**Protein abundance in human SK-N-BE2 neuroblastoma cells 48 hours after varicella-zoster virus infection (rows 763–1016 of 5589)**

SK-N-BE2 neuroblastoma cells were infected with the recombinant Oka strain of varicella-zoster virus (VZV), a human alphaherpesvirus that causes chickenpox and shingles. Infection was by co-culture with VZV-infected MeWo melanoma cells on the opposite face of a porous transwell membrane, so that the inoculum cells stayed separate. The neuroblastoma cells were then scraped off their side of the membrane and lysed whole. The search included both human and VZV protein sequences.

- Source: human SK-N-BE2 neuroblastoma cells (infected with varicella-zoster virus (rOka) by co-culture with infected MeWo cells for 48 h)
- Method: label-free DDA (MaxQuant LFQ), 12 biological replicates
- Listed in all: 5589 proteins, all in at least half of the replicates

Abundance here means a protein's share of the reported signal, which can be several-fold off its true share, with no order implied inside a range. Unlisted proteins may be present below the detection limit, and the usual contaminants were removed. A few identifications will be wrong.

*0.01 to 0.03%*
- ABCF2
- ACAT2
- ACSL1
- ACTL6A
- ACTN4
- ACTR3
- ADH5
- ADSL
- ADSS2
- AHCTF1
- AIMP1
- AKR1A1
- ALCAM
- ALDH2
- AMPD2
- ANK2
- ANKLE2
- ANP32B
- AP3D1
- APMAP
- AQR
- ARID1A
- ASS1
- ATP5PB
- ATP6V1A
- ATP6V1B2
- ATXN2L
- BAZ1A
- BCAP31
- BOP1
- BPNT1
- BRD4
- BZW2
- CBR1
- CBX3
- CCAR1
- CCDC124
- CD2AP
- CDC37
- CDC42
- CDC5L
- CELF1
- CENPV
- CHCHD3
- CISD1
- CLTA
- CNBP
- COPE
- CPSF6
- CSNK2A1/CSNK2A3
- CTBP2
- CTSD
- CTTN
- CYB5B
- CYFIP1
- DARS2
- DBI
- DDX10
- DDX19A
- DDX23
- DLST
- DPYSL4
- DRG1
- EBNA1BP2
- ECHS1
- EDC4
- EIF2AK2
- EIF3H
- EIF3J
- EIF5
- EIF6
- ELOB
- ELOC
- ERO1A
- ERP29
- ERP44
- ETF1
- ETFA
- EXOC3
- EXOSC10
- FAU
- FHL1
- FKBP5
- FLNB
- FTSJ3
- FUBP3
- GFM1
- GFPT1
- GNAO1
- GNL2
- GRB2
- GRPEL1
- GSTM3
- H0YHG0 DnaJ homolog subfamily C member 14
- H1-0
- H3C1/H3-5
- HACD3
- HADH
- HARS1
- HDGFL2
- HNRNPLL
- HNRNPUL1
- HPDL
- HPRT1
- HSP90AB4P
- HSPA4L
- IDH1
- IGF2BP3
- IRF2BP2
- KDM1A
- KIF11
- L1CAM
- LETM1
- LIMA1
- LTA4H
- MACF1
- MAGOHB
- MAP2K2
- MAPT
- MPST
- MRE11
- MRTO4
- MT-CO2
- NAMPT
- NARS1
- NCBP1
- NDUFAF2
- NDUFS3
- NIFK
- NIPSNAP1
- NLN
- NOC2L
- NUDT21
- NUDT5
- NUP133
- NUP153
- NUP214
- NUP98
- NXF1
- OGDH
- ORF27 from Varicella-zoster virus
- ORF7 from Varicella-zoster virus
- PAFAH1B2
- PAFAH1B3
- PBK
- PCM1
- PDCD6IP
- PDHA1
- PELP1
- PES1
- PHYHIPL
- PITPNB
- PLIN2
- PLXNA1
- PNPT1
- POLR2A
- POLR2B
- PPAT
- PPP1CA
- PPP2CB
- PPP2R2A
- PREP
- PRMT5
- PRPF3
- PRPF4
- PRPF40A
- PRPF6
- PRPS1
- PSMB2
- PSMB4
- PSMB7
- PSMD14
- PSMD4
- PSMD8
- PUM3
- RAB10
- RAB14
- RAB5C
- RANBP3
- RBM28
- RBM8A
- RDX
- RECQL
- RHOA
- RIF1
- RNH1
- RNPEP
- RPL37A
- RPL38
- RRM1
- RRS1
- RSF1
- RTRAF
- S100A6
- SART1
- SDHB
- SEC22B
- SEC61A1
- SEC63
- SF3A2
- SFXN1
- SGTA
- SKP1
- SLC25A11
- SLC25A24
- SMARCC1
- SMU1
- SON
- SORD
- SPAG9
- SPTBN2
- SRM
- SRP68
- SRP9
- SRSF9
- STMN2
- STOML2
- STT3A
- SUB1
- SUGT1
- SUMO2
- SYNE2
- TBL3
- TCEA1
- TCOF1
- TECR
- THOP1
- TIMM44
- TMSB10
- TOP2B
- TPD52
- TPT1
- TPX2
- TRMT10C
- U2SURP
- UBQLN1
- UCHL5
- UGDH
- UGGT1
- USP5
- UTP20
- VAPA
- VAT1
- VCL
- VGF
- WDR1
- WDR12
- WDR3
- XPO7
- YLPM1
- YTHDF2
- ZFR
- ZNF326
- ZNF512